Title: Metabolic enzymes in hTERT/SV40 T antigen-immortalized versus normal human TIG-3 fibroblasts (panel part 2)

Normal TIG-3 human fibroblasts were compared with cells immortalized by telomerase plus SV40 large and small T antigens. Large T releases E2F-driven cell-cycle genes by binding RB and also inactivates p53. Enzymes were quantified by targeted MRM against spiked heavy-isotope recombinant protein standards.

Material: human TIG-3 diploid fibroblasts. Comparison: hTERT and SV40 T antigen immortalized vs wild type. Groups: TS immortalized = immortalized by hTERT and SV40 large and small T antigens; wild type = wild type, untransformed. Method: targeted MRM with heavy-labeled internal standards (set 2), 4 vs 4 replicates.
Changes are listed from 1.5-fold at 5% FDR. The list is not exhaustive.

Of 27 proteins tested, 3 were higher and 2 lower in “TS immortalized” than in “wild type”.

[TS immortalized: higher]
Thymidine kinase, cytosolic (TK1) [P04183]: 4.6x, 4/4 agree, q=1e-05; ADP-ribosyl cyclase/cyclic ADP-ribose hydrolase 2 (BST1) [Q10588]: 1.8x, 3/3 agree, q=0.009; Glycogen phosphorylase, liver form (PYGL) [P06737]: 1.6x, 4/4 agree, q=0.02.

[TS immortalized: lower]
Phosphatidylinositol-3,5-bisphosphate 3-phosphatase MTMR6 (MTMR6) [Q9Y217]: 3.4x, 4/4 agree, q=0.002; Phosphoenolpyruvate carboxykinase [GTP], mitochondrial (PCK2) [Q16822]: 1.9x, 4/4 agree, q=4e-05.

Thymidine kinase TK1, an E2F-regulated enzyme of S phase, increases 4.6-fold, in line with continuous proliferation. The phosphoinositide phosphatase MTMR6 drops 3.4-fold and mitochondrial PEPCK (PCK2) drops 1.9-fold. The immortalized cells are a single engineered line.